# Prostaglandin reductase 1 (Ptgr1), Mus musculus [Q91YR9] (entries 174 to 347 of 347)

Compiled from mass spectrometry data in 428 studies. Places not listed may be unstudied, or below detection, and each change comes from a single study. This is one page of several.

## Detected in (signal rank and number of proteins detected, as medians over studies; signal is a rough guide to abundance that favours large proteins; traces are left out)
* posterior presomitic mesoderm; #3200 of 7400 (1 study)
* subcutaneous white adipose tissue; #2900 of 6100 (3 studies, 1900 to 3800)
* osteoclasts; #2200 of 3400 (1 study)
* pancreas; #3300 of 7400 (2 studies, 2900 to 3600)
* forebrain; #3300 of 7600 (1 study)
* γδT17 cells; #3000 of 6100 (1 study)
* anterior presomitic mesoderm; #3300 of 7500 (1 study)
* liver; #3000 of 5800 (43 studies, middle half 2400 to 3600)
* gonadal adipose tissue; #3100 of 6400 (1 study)
* neural stem cells; #3100 of 6500 (2 studies, 1800 to 4400)
* pancreatic epithelial cells; #2900 of 5400 (1 study)
* pancreatic cancer cells; #3400 of 7100 (1 study)
* Ba/F3 cells; #2900 of 5300 (2 studies, 2900 to 3000)
* CD8+ T cells; #3500 of 7700 (2 studies, 1800 to 5200)
* activated B cells; #3600 of 7800 (2 studies, 3400 to 3800)
* blood basophils; #2500 of 3700 (1 study)
* neuroblastoma tumor; #3700 of 8200 (2 studies, 3300 to 4100)
* submandibular gland; #2500 of 3600 (1 study)
* sublingual gland; #2700 of 3900 (1 study)
* kidney tubules; #3500 of 6100 (2 studies, 2600 to 4500)
* liver sinusoidal endothelial cells; #3700 of 6500 (1 study)
* cerebellum; #3500 of 5500 (1 study)
* adipose tissue; #3800 of 6500 (1 study)
* CD4+ T cells; #3600 of 5900 (4 studies, 3100 to 5000)
* cardiac outflow tract; #3800 of 6200 (1 study)
* neocortex; #3400 of 5100 (1 study)
* brain endothelial cells; #3900 of 6400 (2 studies, 3400 to 4400)
* B cells; #4000 of 6800 (2 studies, 3600 to 4400)
* Neuro-2a cells; #4100 of 7200 (2 studies, 3300 to 5000)
* mammary xenograft tumor (Homo sapiens with Mus musculus); #4400 of 8100 (1 study)
* kidney glomerulus; #4700 of 8800 (1 study)
* cerebral cortex; #4200 of 6800 (1 study)
* MIN6 cells; #4600 of 8300 (1 study)
* cytotoxic T cells; #4200 of 6800 (3 studies, 4200 to 4500)
* podocytes; #4400 of 7400 (1 study)
* hippocampus; #4000 of 5800 (2 studies, 3300 to 4700)
* splenic red pulp macrophages; #4300 of 6400 (1 study)
* NSC-34 cells; #4300 of 6300 (1 study)
* Th2 cells; #4900 of 7200 (1 study)
* glomeruli; #5900 of 9700 (1 study)

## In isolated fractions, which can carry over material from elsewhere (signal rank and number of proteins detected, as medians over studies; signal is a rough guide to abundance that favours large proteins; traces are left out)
* mesothelial cells, cytosol; #170 of 4200 (1 study)
* bone marrow neutrophils, neutrophil extracellular traps; #200 of 4600 (1 study)
* bone marrow-derived macrophages, culture medium; #120 of 1200 (1 study)
* bone marrow neutrophils, neutrophil extracellular traps (Mus musculus with SFTS virus); #270 of 4200 (1 study)
* gonadal white adipocytes, culture medium; #390 of 6900 (1 study)
* bone marrow, cytoplasm; #470 of 7300 (1 study)
* embryonic fibroblasts, cytoplasm; #360 of 2000 (1 study)
* bone marrow c-Kit+ cells, culture medium; #270 of 1000 (1 study)
* C2C12 cells, cytoplasm; #700 of 6900 (1 study)
* 9091 pancreatic cancer cells, culture medium; #490 of 2700 (1 study)
* hepatic stellate cells, cytosol; #550 of 3100 (1 study)
* embryonic stem cells, nucleus; #720 of 4200 (1 study)
* 8661 pancreatic cancer cells, culture medium; #640 of 2600 (1 study)
* astrocytes, culture medium; #820 of 3400 (1 study)
* bone marrow, membranes; #1800 of 8500 (1 study)
* mesothelial cells, membranes; #1500 of 6000 (1 study)
* lung, nuclear extract; #2000 of 7400 (1 study)
* brain microvessels, microvascular fragments; #2300 of 9100 (1 study)

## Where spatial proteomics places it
* cytosol; E14TG2a cells
* cytoplasm; liver

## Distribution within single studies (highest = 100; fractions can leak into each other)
* thymus 100, spleen 75, lung 47, kidney 17
* BV-2 cells 100, cultured microglia 52, microglia 22
* kidney 100, liver 39, brain 23
* stomach 100, small intestine 17, large intestine 15, bone marrow 12, down to brain 1
* paw skin 100, sciatic nerve 69, dorsal root ganglion 42, dorsal spinal cord 8

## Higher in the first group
* trametinib plus nintedanib (3 days) vs untreated, in secreted proteins in concentrated culture supernatant of mouse 9091 pancreatic cancer cells: 1.8× (n=3)
* trametinib plus nintedanib (7 days) vs untreated, in secreted proteins in concentrated culture supernatant of mouse 9091 pancreatic cancer cells: 1.9× (n=3)
* Eif4a1 knockout vs wild type, in splenic B cells from Cd23-cre mice activated for 24 h on CD40L-expressing feeder cells with IL-4: 1.5× (n=3)
* TLR9 ligand added vs none, in wild-type B cells stimulated with anti-IgM and anti-CD40, in splenic CD23+ B cells from mice, purified and stimulated in vitro: 2× (n=4)
* TLR9 ligand added vs none, in Rock1 knockout B cells stimulated with anti-IgM and anti-CD40, in splenic CD23+ B cells from mice, purified and stimulated in vitro: 2× (n=4)
* blastocyst vs full-grown oocyte, in blastocysts from C57BL/6J female x PWK/PhJ male mice, cultured in vitro from 8-cell embryos vs full-grown oocytes of C57BL/6J female mice: 2.4× (n=2)
* leukemia with heterozygous mutant IL7R vs control pro/pre-B cells, in sorted CD45-intermediate B220-intermediate IgM-negative pro- and pre-B cell precursors from bone marrow of mice: 1.5× (n=3)
* Zbed6 knockout vs wild type, in C2C12 mouse myoblast cells: 1.5×
* Dot1l knockout vs wild type, in mouse CD8 T cells activated and expanded in culture for 8 days: 3.7× (n=4)
* SGC-0946 vs DMSO, in mouse CD8 T cells activated and expanded in culture for 8 days: 2.2× (n=4)
* D-alpha-hydroxybutyrate vs control, in activated CD8+ T cells isolated from spleen and lymph nodes of mice: 4.5× (n=3)
* ZNG1 mutant vs wild type, both with Beng50, in cultured mouse cells with mutant ZNG1 vs cultured mouse cells with wild-type ZNG1: 2.4× (n=4)
* day 3 vs day 0 of reprogramming, CYLD-deficient, in mouse embryonic fibroblasts and early iPSC colonies during reprogramming with Yamanaka factors: 1.6× (n=3)
* 2i + LIF medium vs serum + LIF medium, in 46C mouse embryonic stem cells: 1.5× (n=2)
* Lsd1 knockout vs wild type, in mouse CCE embryonic stem cells: 3.2× (n=4)
* 8 weeks high-fat diet vs 8 weeks regular chow, in epididymal visceral white adipose tissue of mice: 29× (n=5)
* 4 weeks high-fat diet then 4 weeks chow vs 8 weeks regular chow, in epididymal visceral white adipose tissue of mice: 39× (n=5)
* 50 nM rapamycin (40 h) vs DMSO in Ctu1 knockout cells, in mouse EPP2 pancreatic cancer cells with doxycycline-induced Cas9: 1.6× (n=5)
* 48 h vs 0 h, in mouse embryonic stem cell-derived gastruloids: 2× (n=3)
* 72 h vs 0 h, in mouse embryonic stem cell-derived gastruloids: 1.6× (n=3)
* 96 h vs 0 h, in mouse embryonic stem cell-derived gastruloids: 1.6× (n=3)
* medium from Atg7 knockout adipocytes vs medium from wild type adipocytes, both on high-fat diet, in medium conditioned for 24 h by gonadal white adipose tissue adipocytes from high-fat-diet-fed mice: 6.9× (n=4)
* day 4 neutrophils vs day 0 progenitors, control cells, in neutrophils differentiated from mouse Hoxb8 cells for 4 days vs mouse Hoxb8 cell-derived progenitors, before differentiation: 4× (n=3)
* Pam3CSK4 priming then transfected Kdo2-lipid A vs untreated, in immortalized bone-marrow-derived macrophages from mice: 1.6× (n=3)
* Keap1 knockdown vs wild type, in mitochondria-enriched fractions from early-passage intestinal organoids of C57BL/6 mice: 11× (n=3)
* differentiated enterocyte-like state (Wnt inhibition with IWP-2) vs crypt-like state (Wnt stimulation with CHIR99021), in mini-gut organoids grown from mouse Lgr5+ intestinal stem cells in Matrigel: 1.9× (n=3)
* differentiated (Wnt inhibition, IWP-2) vs crypt-like (Wnt stimulation, CHIR99021), in mini-gut organoids grown in Matrigel from mouse Lgr5+ intestinal stem cells: 1.9× (n=3)
* liver-specific Uox knockout vs control, in kidney of mice with hepatocyte-specific Uox deletion and control mice: 1.6× (n=6)
* Slc6a6 (TauT) knockout vs wild type, in Lin-negative leukemia stem cells sorted from spleens of leukemic mice: 3.3× (n=5)
* CCl4 vs olive oil control, in liver of male C57BL/6 mice: 2.1× (n=3)
* hepatocyte Tsc1 knockout vs wild type, in livers of adult female mice after 24 h fasting: 1.6× (n=4)
* hepatocyte Tsc1 knockout with RagA GTP vs wild type, in livers of adult female mice after 24 h fasting: 1.7× (n=4)
* hepatocyte-specific Atg7 knockout vs control, in cytoplasmic fraction of livers from 3-month-old C57BL/6 mice: 12×
* hepatocyte Atg7 knockout with p62 S351A vs control, in cytoplasmic fraction of livers from 3-month-old C57BL/6 mice: 7.5×
* hepatocyte Atg7 knockout with p62 T352A vs control, in cytoplasmic fraction of livers from 3-month-old C57BL/6 mice: 2.5×
* partial hepatectomy vs control, in liver of mice: 2.3× (n=7)
* fast food-mimicking diet vs low-fat diet, both at 22 °C for 24 weeks, in liver of adult male mice: 1.8× (n=6)
* p38a deletion (4-hydroxytamoxifen) vs ethanol vehicle, in mouse mammary tumour cells with a conditional p38a (Mapk14) allele, SILAC-labelled cultures: 1.7× (n=7)
* tirapazamine-resistant subline (kept in 5 µM tirapazamine) vs parental line, in mouse MH22a hepatoma cells: 1.6× (n=3)
* Mettl9 knockout vs wild type, in neural stem cells differentiated in culture from mouse E14 embryonic stem cells: 4.6× (n=3)
* postnatal day 5 vs day 2, in oocytes isolated from mouse ovaries: 3× (n=6)
* postnatal day 10 vs day 5, in oocytes isolated from mouse ovaries: 1.5× (n=6)
* postnatal day 15 vs day 10, in oocytes isolated from mouse ovaries: 4.4× (n=6)
* Pkp2 conditional knockout vs control, in right ventricle of mice: 1.9× (n=5)
* zygotene vs leptotene spermatocytes, in sorted male germ cells from mouse testis: 1.6× (n=3)
* NHWD870 (4 mg/kg, 3 weeks) vs untreated, in testis of six-week-old male C57 mice: 1.4× (n=3)
* HDAC1 knockout vs wild type, under classical Th2 polarisation, in in vitro polarised CD4+ T cells from spleen and lymph nodes of mice: 1.5× (n=4)
* HDAC1 knockout vs wild type, under pathogenic Th2 polarisation, in in vitro polarised CD4+ T cells from spleen and lymph nodes of mice: 1.6× (n=3)
* high-fat diet vs control diet, in visceral white adipose tissue of adult male C57BL/6 mice: 1.7× (n=6)
* high-fat diet in low responders vs control diet, in visceral white adipose tissue of adult male C57BL/6 mice: 1.6× (n=6)

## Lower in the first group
* LPS + IL-4 stimulation vs naive, in primary B cells from mouse lymph nodes, activated in culture: 2.9× (n=3)
* activated vs naive, in primary B cells from mouse lymph nodes: 2.5× (n=3)
* LPS and IL-4 (24 h) vs naive, in CD19+ B cells sorted from lymph nodes of adult C57BL/6 mice: 3.4× (n=3)
* anti-CD40 + IL-4 (40 h) vs naive, in B cells purified from lymph nodes of adult C57BL/6 mice: 5.6× (n=3)
* anti-IgM (40 h) vs naive, in B cells purified from lymph nodes of adult C57BL/6 mice: 5.2× (n=3)
* anti-IgM + anti-CD40 (40 h) vs naive, in B cells purified from lymph nodes of adult C57BL/6 mice: 6.7× (n=3)
* anti-IgM + anti-CD40 + IL-4 (40 h) vs naive, in B cells purified from lymph nodes of adult C57BL/6 mice: 8.2× (n=3)
* anti-IgM + IL-4 (40 h) vs naive, in B cells purified from lymph nodes of adult C57BL/6 mice: 7.8× (n=3)
* GATA-2 -77 enhancer mutant vs wild type, in FACS-sorted blood progenitor cells from mice: 1.5× (n=3)
* 4 weeks vs 1 week of age, in brain of C57BL/6J mice: 2.1× (n=9)
* insulin (10 nM, 6 h) vs untreated, in conditioned serum-free medium of differentiated C2C12 myotubes: 1.5× (n=5)
* Acly shRNA knockdown vs control, in mouse C3H10T1/2 cells: 1.7× (n=3)
* CD3/CD28 activation for 24 h vs non-stimulated, empty vector, in primary CD4+ T cells from mice transduced with an empty vector: 1.8× (n=4)
* CD3/CD28 activation for 48 h vs non-stimulated, empty vector, in primary CD4+ T cells from mice transduced with an empty vector: 1.7× (n=4)
* DSS colitis day 80 vs healthy, in decellularized extracellular matrix of colon from mice: 2.2× (n=5)
* wild-type C. rodentium-attached cells (6 dpi) vs uninfected, in EpCAM+ colonic epithelial cells sorted from distal colon of C57BL/6 mice: 1.7× (n=3)
* CRM12 C. rodentium-attached cells (6 dpi) vs uninfected, in EpCAM+ colonic epithelial cells sorted from distal colon of C57BL/6 mice: 2.2× (n=3)
* EGF + bFGF vs bFGF alone (10-day culture), in astrocytes cultured from postnatal cerebral cortex of C57BL/6J mice: 1.7× (n=4)
* Beng50 vs untreated, wild-type cells, in cultured mouse cells with wild-type ZNG1: 2.1× (n=4)
* CYLD-deficient vs wild-type, day 4 of reprogramming, in mouse embryonic fibroblasts and early iPSC colonies during reprogramming with Yamanaka factors: 1.9× (n=3)
* day 3 vs day 0 of reprogramming, wild-type, in mouse embryonic fibroblasts and early iPSC colonies during reprogramming with Yamanaka factors: 1.6× (n=3)
* 24 h of epiblast-like cell induction vs untreated, in mouse embryonic stem cells (E14TG2a) differentiated towards epiblast-like cells: 1.6× (n=4)
* 72 h of epiblast-like cell induction vs untreated, in mouse embryonic stem cells (E14TG2a) differentiated towards epiblast-like cells: 1.6× (n=4)
* serum/LIF steady state vs 2iL ground state, in mouse E14Tg2a embryonic stem cells: 4.1× (n=3)
* 2iL to serum/LIF for 1 day vs 2iL, in mouse E14Tg2a embryonic stem cells: 2.4× (n=3)
* 2iL to serum/LIF for 3 days vs 2iL, in mouse E14Tg2a embryonic stem cells: 2.1× (n=3)
* 2iL to serum/LIF for 7 days vs 2iL, in mouse E14Tg2a embryonic stem cells: 2.7× (n=3)
* mTOR inhibitor (48 h) vs untreated, in mouse E14 embryonic stem cells: 2.1× (n=3)
* wild-type LSD1 rescue vs Lsd1 knockout, in mouse CCE embryonic stem cells: 3.8× (n=4)
* catalytic-mutant LSD1 (A540E/K662A) rescue vs Lsd1 knockout, in mouse CCE embryonic stem cells: 3.3× (n=4)
* 120 h vs 0 h, in mouse embryonic stem cell-derived gastruloids: 1.6× (n=3)
* LPS (6 h) vs untreated, in immortalized mouse macrophages (wild type): 1.9× (n=3)
* LPS (6 h) vs untreated, in MARCKS knockout cells, in immortalized mouse macrophages with CRISPR MARCKS knockout: 2.1× (n=3)
* LPS (24 h) vs untreated, in MARCKS knockout cells, in immortalized mouse macrophages with CRISPR MARCKS knockout: 1.7× (n=3)
* high-fat diet-induced obesity vs chow-fed control, in inguinal white adipose tissue of adult male C57BL/6J mice: 2.6× (n=5)
* wild-type Citrobacter rodentium infection vs uninfected, in intestinal epithelial cells isolated from the colon of mice: 1.5× (n=2)
* sepsis-associated acute kidney injury vs sepsis without kidney injury, both 24 h after LPS, in kidney of adult male C57BL/6 mice: 1.6× (n=6)
* AML1-ETO-driven vs MLL-AF9-driven leukemia, in leukemia stem cell-enriched GFP+Kit+ bone marrow cells from mice transplanted with LSK cells transduced with an oncogene: 4.3× (n=4)
* Apc/Smad4 intestinal cancer cachexia vs wild-type littermates, females, in liver of C57BL/6N-background mice: 1.4× (n=2)
* lanifibranor (30 mg/kg, 21 days) vs vehicle, in liver of female Lal-/- (lysosomal acid lipase-deficient) mice: 1.6× (n=4)
* p62 T352A knock-in vs p62 wild type, both with hepatocyte Atg7 knockout, in cytoplasmic fraction of livers from 3-month-old C57BL/6 mice: 5.1×
* IL-4 and IL-33 vs untreated, in cultured primary mouse mast cells: 1.6× (n=4)
* 4F mini-oocytes (day 21) vs in vivo fully grown oocytes, in oocyte-like cells (mini-oocytes) induced in culture from mouse embryonic stem cells vs fully grown oocytes collected from ovaries of mice: 8.4× (n=3)
* valinomycin with oleic acid vs valinomycin alone, in mouse NIH-3T3 fibroblasts: 2.5× (n=3)
* Ube2h conditional knockout (Vav1-Cre) vs wild type, in sorted blood reticulocytes of mice: 1.5× (n=3)
* cold (5 °C) vs thermoneutral (30 °C), 3 weeks, in subcutaneous white adipose tissue of male C57BL/6J mice: 1.5× (n=5)
* corneal abrasion (18 h) vs basal, in Pax6+/+ mice, in tears of adult female mice: 1.6× (n=5)
* corneal abrasion (18 h) vs basal, in Pax6+/- mutant mice, in tears of adult female mice: 1.8× (n=5)
* Pax6+/- mutant vs Pax6+/+ control, basal tears, in tears of adult female mice: 1.8× (n=5)

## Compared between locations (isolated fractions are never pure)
* cTECs vs mTECs, in Mus musculus: 1.5× lower (n=3)
* dorsal spinal cord vs dorsal root ganglia, in Mus musculus: 5.6× lower (n=6)
* BFP-positive vs reporter-negative cells, in FACS-sorted cells from mouse embryonic stem cell-derived gastruloids: 5.8× higher (n=3)
* RFP-positive vs reporter-negative cells, in FACS-sorted cells from mouse embryonic stem cell-derived gastruloids: 2× higher (n=3)
* kidney vs brain, in Mus musculus: 4.3× higher (n=2)
* kidney vs liver, ZT4, in Mus musculus nuclear extract: 2.7× higher (n=3)
* lung vs kidney, in Mus musculus: 2.2× higher (n=3)
* lung vs liver, ZT10, in Mus musculus nuclear extract: 3.5× higher (n=3)
* pDC vs cDC1, in Mus musculus: 2.4× higher (n=4)
* epithelial cell-enriched fraction vs whole jejunum tissue, in Mus musculus: 1.9× lower (n=9)